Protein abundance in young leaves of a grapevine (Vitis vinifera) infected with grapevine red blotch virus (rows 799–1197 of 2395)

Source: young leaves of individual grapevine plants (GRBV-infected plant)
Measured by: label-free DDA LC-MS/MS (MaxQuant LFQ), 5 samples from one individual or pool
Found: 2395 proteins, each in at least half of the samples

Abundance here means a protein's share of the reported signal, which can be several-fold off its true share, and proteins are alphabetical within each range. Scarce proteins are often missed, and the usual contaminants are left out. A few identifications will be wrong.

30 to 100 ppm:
gene name	protein
04A18_60	Uncharacterized protein
accD	Acetyl-coenzyme A carboxylase carboxyl transferase subunit beta, chloroplastic
adk	Uncharacterized protein
CHIT1B	Basic endochitinase
CHIT3	Acidic endochitinase
CHS2	Chalcone synthase
COX5b.1	Cytochrome c oxidase subunit 5b-2, mitochondrial
F6HLL9	glucan endo-1,3-beta-D-glucosidase
GSVIVT00014605001	Major facilitator superfamily (MFS) profile domain-containing protein
HT8	Hexose transporter
METK2	S-adenosylmethionine synthase 2
METK4	S-adenosylmethionine synthase 4
nad7	NADH dehydrogenase subunit 7
ndhA	NAD(P)H-quinone oxidoreductase subunit 1, chloroplastic
ndhF	NAD(P)H-quinone oxidoreductase subunit 5, chloroplastic
ndhI	NAD(P)H-quinone oxidoreductase subunit I, chloroplastic
ndhJ	NAD(P)H-quinone oxidoreductase subunit J, chloroplastic
ndhK	NAD(P)H-quinone oxidoreductase subunit K, chloroplastic
OPR3	12-oxophytodienoate reductase 3 protein
PFK	ATP-dependent 6-phosphofructokinase
PFP-BETA	Pyrophosphate--fructose 6-phosphate 1-phosphotransferase subunit beta
pr10.7	Bet v I/Major latex protein domain-containing protein
PURA	Adenylosuccinate synthetase, chloroplastic
pVvSPDS	spermidine synthase
rps11	Small ribosomal subunit protein uS11c
rps3	Small ribosomal subunit protein uS3c
Rps5	Uncharacterized protein
rps7-A	Small ribosomal subunit protein uS7cz/uS7cy
TIC214	Protein TIC 214
Trxh4	Thioredoxin
VITISV_000871	Acyl-coenzyme A oxidase
VITISV_000937	Uncharacterized protein
VITISV_002057	phosphoribosylformylglycinamidine cyclo-ligase
VITISV_004513	Coatomer subunit beta
VITISV_004873	Polyadenylate-binding protein
VITISV_005691	Prohibitin
VITISV_005967	Methyltransferase type 11 domain-containing protein
VITISV_006537	DUF7148 domain-containing protein
VITISV_007037	40S ribosomal protein S15a
VITISV_008125	Selenoprotein H
VITISV_009897	4-hydroxy-4-methyl-2-oxoglutarate aldolase
VITISV_012293	Kinesin motor domain-containing protein
VITISV_012919	FAS1 domain-containing protein
VITISV_013162	Patellin-3
VITISV_013807	MI domain-containing protein
VITISV_018410	Elongation factor 1-alpha
VITISV_020008	Protein CHUP1, chloroplastic
VITISV_021647	Serpin domain-containing protein
VITISV_021756	PCI domain-containing protein
VITISV_023381	Uncharacterized protein
VITISV_025505	NADP-dependent oxidoreductase domain-containing protein
VITISV_026281	Magnesium transporter MRS2-11, chloroplastic
VITISV_028305	Translocase of chloroplast
VITISV_029502	proline--tRNA ligase
VITISV_029752	O-fucosyltransferase family protein
VITISV_031633	Ycf54-like protein
VITISV_033269	Uncharacterized protein
VITISV_033286	WIT1/2 N-terminal helical bundle domain-containing protein
VITISV_033718	Peptidase M20 dimerisation domain-containing protein
VITISV_034303	Pectinesterase
VITISV_035042	Heme-binding protein 2
VITISV_037711	glycerol kinase
VITISV_038780	PROP1-like PPR domain-containing protein
VITISV_038955	dihydropyrimidine dehydrogenase (NADP(+))
VITISV_039944	Transmembrane protein
VITISV_041107	Stress-response A/B barrel domain-containing protein
VITISV_043237	Peptidase A1 domain-containing protein
VITISV_043709	non-specific serine/threonine protein kinase
VIT_00s0204g00170	Light-harvesting complex-like protein 3 isotype 2, chloroplastic
VIT_00s0204g00220	ATP-dependent Clp protease proteolytic subunit
VIT_00s0265g00010	2-carboxy-D-arabinitol-1-phosphatase
VIT_00s0304g00070	PLAT domain-containing protein
VIT_00s0324g00040	Chaperone protein dnaJ A6, chloroplastic
VIT_00s0373g00040	malate dehydrogenase
VIT_00s0551g00010	3-isopropylmalate dehydratase
VIT_00s0551g00020	Ribosomal protein L15
VIT_00s0616g00020	50S ribosomal protein L19, chloroplastic
VIT_00s0620g00020	Hyaluronan/mRNA-binding protein domain-containing protein
VIT_00s0838g00020	Small ribosomal subunit protein uS5 C-terminal domain-containing protein
VIT_00s0880g00020	Eukaryotic translation initiation factor 3 subunit D
VIT_00s2851g00010	STI1 domain-containing protein
VIT_01s0010g02280	Protein HHL1, chloroplastic
VIT_01s0010g02460	Glyceraldehyde-3-phosphate dehydrogenase
VIT_01s0010g03660	Uncharacterized protein
VIT_01s0011g00730	Alpha-1,4 glucan phosphorylase
VIT_01s0011g00930	Peptidylprolyl isomerase
VIT_01s0011g01460	MGS-like domain-containing protein
VIT_01s0011g01730	Protein phloem 2-like A9
VIT_01s0011g01800	Inositol-1-monophosphatase
VIT_01s0011g03380	Dihydrolipoamide acetyltransferase component of pyruvate dehydrogenase complex
VIT_01s0011g03590	Large ribosomal subunit protein uL15/eL18 domain-containing protein
VIT_01s0011g04490	ATP synthase subunit beta
VIT_01s0011g04670	ABC transporter G family member 7
VIT_01s0011g05180	Bet v I/Major latex protein domain-containing protein
VIT_01s0011g05230	C2 domain-containing protein
VIT_01s0026g01340	Glutathione S-transferase
VIT_01s0026g02410	60S ribosomal protein L34
VIT_01s0026g02650	K Homology domain-containing protein
VIT_01s0127g00590	protein-disulfide reductase
VIT_01s0150g00160	Cytochrome b-c1 complex subunit Rieske, mitochondrial
VIT_01s0244g00030	Acyl carrier protein
VIT_02s0012g01170	Pyruvate kinase
VIT_02s0012g01330	Arf-GAP domain-containing protein
VIT_02s0012g01420	RRM domain-containing protein
VIT_02s0025g01580	UDP-glucose 4-epimerase
VIT_02s0025g02780	60S acidic ribosomal protein P1
VIT_02s0025g02890	Large ribosomal subunit protein uL11c
VIT_02s0025g03540	Tubulin beta chain
VIT_02s0025g03970	30S ribosomal protein S1
VIT_02s0025g04580	3-hydroxy-3-methylglutaryl coenzyme A synthase
VIT_02s0033g00870	Bifunctional nitrilase/nitrile hydratase NIT4B
VIT_02s0087g00400	Pectin acetylesterase
VIT_02s0154g00080	Monocopper oxidase-like protein SKU5
VIT_03s0017g01350	40S ribosomal protein S6
VIT_03s0038g00290	V-type proton ATPase subunit a
VIT_03s0038g00740	Epimerase family protein SDR39U1-like, chloroplastic
VIT_03s0038g00880	Amidophosphoribosyltransferase
VIT_03s0038g01820	Translocon-associated protein subunit alpha
VIT_03s0038g02000	Amidase domain-containing protein
VIT_03s0038g02300	Proteasome subunit alpha type
VIT_03s0038g03050	F-box domain-containing protein
VIT_03s0038g04040	N-acyl-aliphatic-L-amino acid amidohydrolase
VIT_03s0038g04080	Glutamate--tRNA ligase, chloroplastic/mitochondrial
VIT_03s0038g04270	STI1/HOP DP domain-containing protein
VIT_03s0063g00130	40S ribosomal protein S16
VIT_03s0063g02500	Adenylyl cyclase-associated protein
VIT_03s0091g00080	S-methyl-5-thioribose kinase
VIT_03s0091g00700	ATP-dependent Clp protease proteolytic subunit
VIT_03s0132g00200	methylmalonate-semialdehyde dehydrogenase (CoA acylating)
VIT_04s0008g00490	Profilin
VIT_04s0008g00770	Serine hydroxymethyltransferase
VIT_04s0008g01410	RanBD1 domain-containing protein
VIT_04s0008g03050	acetylglutamate kinase
VIT_04s0008g03620	ER membrane protein complex subunit 1
VIT_04s0008g04690	AAA+ ATPase domain-containing protein
VIT_04s0008g05990	threonine synthase
VIT_04s0008g06720	protein-serine/threonine phosphatase
VIT_04s0008g06870	Putative steroid-binding protein 3
VIT_04s0008g07110	Peptidase A1 domain-containing protein
VIT_04s0008g07400	NAD(P)-binding domain-containing protein
VIT_04s0023g00830	Calreticulin
VIT_04s0023g02050	inorganic diphosphatase
VIT_04s0023g03210	60S ribosomal protein L8
VIT_04s0023g03820	3-dehydroquinate synthase, chloroplastic
VIT_04s0044g01140	RRM domain-containing protein
VIT_04s0044g01510	Histone deacetylase
VIT_04s0079g00800	DJ-1/PfpI domain-containing protein
VIT_05s0020g01140	Large ribosomal subunit protein uL18c
VIT_05s0020g01550	isoleucine--tRNA ligase
VIT_05s0020g01840	Divinyl chlorophyllide a 8-vinyl-reductase, chloroplastic
VIT_05s0020g04900	Ureidoglycolate hydrolase
VIT_05s0029g01200	methionine--tRNA ligase
VIT_05s0049g00180	Delta(3)-Delta(2)-enoyl-CoA isomerase
VIT_05s0049g01310	Large ribosomal subunit protein eL14 domain-containing protein
VIT_05s0051g00440	GDT1 family protein
VIT_05s0051g00650	Probable voltage-gated potassium channel subunit beta
VIT_05s0051g00830	dihydroxy-acid dehydratase
VIT_05s0062g00120	40S ribosomal protein S8
VIT_05s0077g00550	Beta-glucosidase-like SFR2, chloroplastic
VIT_05s0077g01430	Importin subunit alpha
VIT_05s0077g01560	Bet v I/Major latex protein domain-containing protein
VIT_05s0077g01940	Acyl-CoA dehydrogenase IBR3
VIT_05s0077g02070	Large ribosomal subunit protein uL15/eL18 domain-containing protein
VIT_05s0094g01380	Uncharacterized protein
VIT_05s0124g00360	non-specific protein-tyrosine kinase
VIT_05s0124g00400	2-isopropylmalate synthase
VIT_06s0004g01450	Lipoxygenase
VIT_06s0004g03360	Carbamoyl phosphate synthase arginine-specific large chain, chloroplastic
VIT_06s0004g04340	RRM domain-containing protein
VIT_06s0004g04930	Oxysterol-binding protein-related protein 3C
VIT_06s0004g05920	Proliferating cell nuclear antigen
VIT_06s0004g06390	Glycosyltransferase
VIT_06s0004g07380	Malonyl-CoA:ACP transacylase (MAT) domain-containing protein
VIT_06s0004g08150	Trans-cinnamate 4-monooxygenase
VIT_06s0004g08220	26S proteasome regulatory subunit 6B homolog
VIT_06s0004g08260	Uncharacterized protein
VIT_06s0009g00850	Strictosidine synthase conserved region domain-containing protein
VIT_06s0009g01130	Molybdopterin biosynthesis protein CNX1
VIT_06s0009g02230	Cysteine proteinase inhibitor
VIT_06s0009g02300	cysteine desulfurase
VIT_06s0061g00120	Glucan endo-1,3-beta-glucosidase
VIT_06s0061g00410	ABC transporter domain-containing protein
VIT_06s0061g00620	Salutaridine reductase
VIT_06s0061g00770	Large ribosomal subunit protein bL9c
VIT_06s0061g01120	UDP-glucuronate decarboxylase
VIT_07s0005g00070	Uncharacterized protein
VIT_07s0005g00390	Beta-glucosidase 11
VIT_07s0005g00490	UDP-glucuronate decarboxylase
VIT_07s0005g00690	Large ribosomal subunit protein uL15/eL18 domain-containing protein
VIT_07s0005g00700	soluble epoxide hydrolase
VIT_07s0005g00750	Sucrose synthase
VIT_07s0005g01470	Calcium-dependent phosphotriesterase superfamily protein
VIT_07s0005g01820	NIF system FeS cluster assembly NifU C-terminal domain-containing protein
VIT_07s0005g02620	proline--tRNA ligase
VIT_07s0005g04440	NAD-dependent epimerase/dehydratase domain-containing protein
VIT_07s0005g04600	Alcohol dehydrogenase class-III
VIT_07s0005g04750	Succinate dehydrogenase subunit 6, mitochondrial
VIT_07s0005g06290	Cytochrome b5 heme-binding domain-containing protein
VIT_07s0031g00050	Uncharacterized protein
VIT_07s0031g01330	alanine--glyoxylate transaminase
VIT_07s0031g02690	demethylphylloquinone reductase
VIT_07s0031g02750	CBS domain-containing protein CBSCBSPB3
VIT_07s0151g00690	Proteasome subunit beta
VIT_07s0151g00860	AB hydrolase-1 domain-containing protein
VIT_07s0151g00870	PHD-type domain-containing protein
VIT_07s0151g01110	Ribosome-recycling factor, chloroplastic
VIT_07s0191g00090	14-3-3 domain-containing protein
VIT_08s0007g01040	NADP-dependent oxidoreductase domain-containing protein
VIT_08s0007g01100	uracil phosphoribosyltransferase
VIT_08s0007g01430	Universal stress protein PHOS32
VIT_08s0007g01670	60S ribosomal protein L35a-1
VIT_08s0007g01980	MPN domain-containing protein
VIT_08s0007g02580	UBC core domain-containing protein
VIT_08s0007g03130	Small nuclear ribonucleoprotein G
VIT_08s0007g03300	Iron-sulfur cluster biosynthesis family protein
VIT_08s0007g03620	60S acidic ribosomal protein P2B
VIT_08s0007g04210	TRASH domain-containing protein
VIT_08s0007g06200	Rhodanese domain-containing protein
VIT_08s0007g06890	60S ribosomal protein L21-1
VIT_08s0007g07260	Tubulin alpha chain
VIT_08s0007g07280	Superoxide dismutase
VIT_08s0032g00890	Fibronectin type III-like domain-containing protein
VIT_08s0032g01020	MD-2-related lipid-recognition domain-containing protein
VIT_08s0032g01180	RRM domain-containing protein
VIT_08s0040g02330	Elongation factor 1-alpha
VIT_08s0040g02420	40S ribosomal protein S23
VIT_08s0040g03130	Type II peroxiredoxin 2
VIT_08s0217g00020	ERBB-3 BINDING PROTEIN 1
VIT_09s0002g00170	AAA+ ATPase domain-containing protein
VIT_09s0002g01040	Subtilisin-like protease SBT1.4
VIT_09s0002g01310	Cupin type-1 domain-containing protein
VIT_09s0002g02330	Uncharacterized protein
VIT_09s0002g03250	Profilin
VIT_09s0002g05200	D-glycerate 3-kinase, chloroplastic
VIT_09s0002g05250	Aminotransferase class I/classII large domain-containing protein
VIT_09s0002g06660	RNA helicase
VIT_09s0002g08480	Probable quinone oxidoreductase
VIT_09s0002g08670	acetylornithine transaminase
VIT_09s0018g02110	O-fucosyltransferase family protein
VIT_09s0054g01770	Protein HIGH CHLOROPHYLL FLUORESCENCE PHENOTYPE 173, chloroplastic
VIT_09s0070g00050	40S ribosomal protein S12
VIT_09s0096g00090	Heat shock 70 kDa protein 17
VIT_10s0003g01360	Oryzain alpha chain
VIT_10s0003g03860	K Homology domain-containing protein
VIT_10s0003g04390	ABC-type xenobiotic transporter
VIT_10s0003g05020	Obg-like ATPase 1
VIT_10s0071g01060	Pyruvate kinase
VIT_10s0116g00560	Tyrosinase copper-binding domain-containing protein
VIT_10s0116g01730	starch synthase
VIT_11s0016g00020	Eukaryotic translation initiation factor 5A
VIT_11s0016g00290	Pectinesterase
VIT_11s0016g01070	Thiol protease aleurain-like
VIT_11s0016g02990	arginine--tRNA ligase
VIT_11s0016g03690	Uncharacterized protein
VIT_11s0016g04250	Fe-S cluster assembly factor HCF101, chloroplastic
VIT_11s0016g04570	Putative inactive receptor kinase
VIT_11s0016g04970	NADH-cytochrome b5 reductase
VIT_11s0016g05570	Maintenance of Photosystem II under High light 2 C-terminal domain-containing protein
VIT_11s0037g00340	Homoserine kinase
VIT_11s0037g01130	Tetraspanin-8
VIT_11s0052g00040	L-dopachrome isomerase
VIT_11s0052g00290	60S ribosomal protein L7-4
VIT_11s0052g00670	HP domain-containing protein
VIT_11s0052g01710	Xylose isomerase
VIT_11s0103g00120	phenylalanine--tRNA ligase
VIT_11s0118g00200	Sucrose-phosphate synthase
VIT_11s0118g00720	SNU114 homolog
VIT_12s0028g00260	phosphoribosylamine--glycine ligase
VIT_12s0028g00350	T-complex protein 1 subunit epsilon
VIT_12s0028g01390	SHSP domain-containing protein
VIT_12s0028g03200	Aminotransferase class I/classII large domain-containing protein
VIT_12s0028g03780	Riboflavin synthase
VIT_12s0034g00130	Glycosyltransferase
VIT_12s0035g00280	Transmembrane 9 superfamily member
VIT_12s0035g00760	ATP phosphoribosyltransferase
VIT_12s0035g01840	Cullin-associated NEDD8-dissociated protein 1
VIT_12s0035g01950	2-C-methyl-D-erythritol 4-phosphate cytidylyltransferase, chloroplastic
VIT_12s0057g00010	Diacylglycerol kinase
VIT_12s0057g00400	threonine--tRNA ligase
VIT_12s0057g00940	Glucose-6-phosphate 1-dehydrogenase
VIT_12s0057g01240	indole-3-glycerol-phosphate synthase
VIT_12s0057g01270	AMP-dependent synthetase/ligase domain-containing protein
VIT_12s0057g01470	Ras-related protein RABB1c
VIT_12s0059g00230	AB hydrolase-1 domain-containing protein
VIT_12s0059g00610	NEDD8-activating enzyme E1 regulatory subunit
VIT_12s0059g00710	Membrane metalloprotease ARASP, chloroplastic
VIT_12s0059g01560	protein disulfide-isomerase
VIT_12s0059g02150	Aconitate hydratase
VIT_12s0142g00420	HMA domain-containing protein
VIT_12s0142g00610	Citrate synthase
VIT_13s0019g00090	DUF674 domain-containing protein
VIT_13s0019g00840	UDP-glucuronate decarboxylase
VIT_13s0019g01090	Triosephosphate isomerase, cytosolic
VIT_13s0019g02070	phosphoribosylformylglycinamidine synthase
VIT_13s0019g02360	Delta-1-pyrroline-5-carboxylate synthase
VIT_13s0019g03620	PWWP domain-containing protein
VIT_13s0019g04190	Chorismate synthase
VIT_13s0047g01050	valine--tRNA ligase
VIT_13s0064g01390	60S ribosomal protein L6
VIT_13s0067g00550	Clathrin light chain
VIT_13s0067g00900	Phosphoinositide phospholipase C
VIT_13s0067g01290	Clathrin heavy chain
VIT_13s0067g03000	beta-galactosidase
VIT_13s0073g00120	40S ribosomal protein S17
VIT_13s0073g00250	Uricase
VIT_13s0073g00560	DnaJ protein-like
VIT_14s0006g01410	fructokinase
VIT_14s0006g01990	W2 domain-containing protein
VIT_14s0006g03230	14-3-3 protein 4
VIT_14s0030g01520	Cysteine synthase
VIT_14s0030g01740	Zeta-carotene desaturase
VIT_14s0030g02020	NADP-dependent oxidoreductase domain-containing protein
VIT_14s0060g01230	Lon protease homolog, mitochondrial
VIT_14s0060g01630	Eukaryotic translation initiation factor 3 subunit A
VIT_14s0060g02310	Large ribosomal subunit protein eL22
VIT_14s0066g00060	Protein SIEVE ELEMENT OCCLUSION B
VIT_14s0066g00120	Protein SIEVE ELEMENT OCCLUSION B
VIT_14s0066g01100	monodehydroascorbate reductase (NADH)
VIT_14s0066g01340	Single-stranded DNA binding protein Ssb-like OB fold domain-containing protein
VIT_14s0066g02380	Protein transport protein SEC13-like B
VIT_14s0068g01260	Mitochondrial phosphate carrier protein 3, mitochondrial
VIT_14s0068g01370	Translocon-associated protein subunit beta
VIT_14s0068g02070	Peptidase M48 domain-containing protein
VIT_14s0081g00440	K Homology domain-containing protein
VIT_14s0083g00110	allene-oxide cyclase
VIT_14s0108g00440	Tubulin alpha chain
VIT_14s0108g00590	AAA+ ATPase domain-containing protein
VIT_14s0108g00870	malate dehydrogenase
VIT_14s0128g00320	Amidase domain-containing protein
VIT_14s0128g00370	serine--tRNA ligase
VIT_14s0171g00310	Histone-lysine N-methyltransferase setd3
VIT_15s0021g00480	Dynamin-related protein 1E
VIT_15s0021g02050	Phosphoglycerate mutase-like protein 1
VIT_15s0046g01570	chitinase
VIT_15s0046g01780	Large ribosomal subunit protein uL5c
VIT_15s0046g02040	CAAX prenyl protease
VIT_15s0046g02270	Uncharacterized protein
VIT_15s0046g02300	Cysteine synthase
VIT_15s0046g02330	Ribosomal RNA small subunit methyltransferase G
VIT_15s0046g02910	50S ribosomal protein L21, chloroplastic
VIT_15s0048g00350	3-phosphoshikimate 1-carboxyvinyltransferase
VIT_15s0048g00670	Small ribosomal subunit protein uS15 N-terminal domain-containing protein
VIT_15s0048g01410	Synaptotagmin-5
VIT_15s0048g02080	SRP54-type proteins GTP-binding domain-containing protein
VIT_15s0048g02500	Protein curvature thylakoid 1B, chloroplastic
VIT_15s0048g02560	RRM domain-containing protein
VIT_15s0048g02580	Pyruvate dehydrogenase E1 component subunit alpha
VIT_16s0013g00520	GTP-binding protein YPTM2
VIT_16s0022g00640	BAG family molecular chaperone regulator 7
VIT_16s0039g00700	Maltose excess protein 1-like, chloroplastic
VIT_16s0039g01030	Probable glucan 1,3-alpha-glucosidase
VIT_16s0098g00610	SAM domain-containing protein
VIT_16s0098g00830	NAC-A/B domain-containing protein
VIT_16s0098g00850	Caffeic acid 3-O-methyltransferase
VIT_16s0098g01280	Rhodanese domain-containing protein
VIT_16s0098g01650	protein-serine/threonine phosphatase
VIT_16s0100g00370	valine--tRNA ligase
VIT_17s0000g01240	Gamma carbonic anhydrase-like 2, mitochondrial
VIT_17s0000g01690	argininosuccinate synthase
VIT_17s0000g01840	3-oxoacyl-[acyl-carrier-protein] reductase
VIT_17s0000g02400	Amidase domain-containing protein
VIT_17s0000g02860	Tr-type G domain-containing protein
VIT_17s0000g05800	Aldehyde dehydrogenase domain-containing protein
VIT_17s0000g07330	RRM domain-containing protein
VIT_17s0000g07610	NADH-ubiquinone reductase complex 1 MLRQ subunit
VIT_17s0000g07650	aminobutyraldehyde dehydrogenase
VIT_17s0000g08170	T-complex protein 1 subunit gamma
VIT_17s0000g08410	Peroxisomal membrane protein PEX14
VIT_17s0000g09690	Protein-L-isoaspartate O-methyltransferase
VIT_17s0000g09780	peptide-methionine (S)-S-oxide reductase
VIT_17s0000g09870	MI domain-containing protein
VIT_18s0001g00360	Phosphoprotein ECPP44
VIT_18s0001g00510	Prolyl endopeptidase
VIT_18s0001g06330	14-3-3-like protein
VIT_18s0001g07960	Serine hydroxymethyltransferase
VIT_18s0001g09420	PRISE-like Rossmann-fold domain-containing protein
VIT_18s0001g10170	Polyadenylate-binding protein
VIT_18s0001g11470	Cytochrome P450 82A3
VIT_18s0001g12780	ornithine carbamoyltransferase
VIT_18s0041g00350	Carboxymethylenebutenolidase homolog
VIT_18s0072g00120	Light-harvesting complex-like protein OHP2, chloroplastic
VIT_18s0089g01390	Ycf3-interacting protein 1, chloroplastic
VIT_18s0122g00160	Stromal processing peptidase, chloroplastic
VIT_18s0122g00630	NAD-dependent epimerase/dehydratase domain-containing protein
VIT_18s0122g00830	C2 NT-type domain-containing protein
VIT_18s0122g00890	Dolichyl-diphosphooligosaccharide--protein glycosyltransferase subunit 1
VIT_19s0014g00400	Large ribosomal subunit protein uL13c
VIT_19s0014g01330	Uroporphyrinogen decarboxylase
VIT_19s0014g01390	phosphoenolpyruvate carboxylase
VIT_19s0014g01520	DJ-1/PfpI domain-containing protein
VIT_19s0014g04970	KOW domain-containing protein
VIT_19s0014g05020	Histone H2A
VIT_19s0015g01270	Proteasome activator subunit 4
VIT_19s0027g00500	Obg-like ATPase 1
VIT_19s0027g00780	NADH dehydrogenase [ubiquinone] flavoprotein 1, mitochondrial
VIT_19s0085g00260	Sulfurtransferase
VIT_19s0085g00500	2,4-dienoyl-CoA reductase [(3E)-enoyl-CoA-producing]
VIT_19s0090g01760	NADH-ubiquinone oxidoreductase 21kDa subunit N-terminal domain-containing protein
ycf4	Photosystem I assembly protein Ycf4